## ACAN (Aggrecan core protein) in Sus scrofa

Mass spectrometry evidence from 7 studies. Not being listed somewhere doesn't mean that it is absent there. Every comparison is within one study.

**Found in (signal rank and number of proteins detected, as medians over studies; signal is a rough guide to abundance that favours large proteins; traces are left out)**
• articular cartilage [no. 17 of 520 (1 study)]
• cartilage [no. 13 of 54 (1 study)]
• maxillary alveolar bone [no. 190 of 430 (1 study)]
• vocal fold [no. 370 of 1600 (1 study)]
• granulosa cells [no. 1000 of 3100 (1 study)]
• caudate nucleus [no. 2700 of 5100 (1 study)]
• cerebral cortex [no. 2600 of 4600 (1 study)]

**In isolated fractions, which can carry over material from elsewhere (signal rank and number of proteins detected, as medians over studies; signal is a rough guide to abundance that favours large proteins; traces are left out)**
• blood plasma, depleted of abundant proteins [no. 270 of 1100 (1 study)]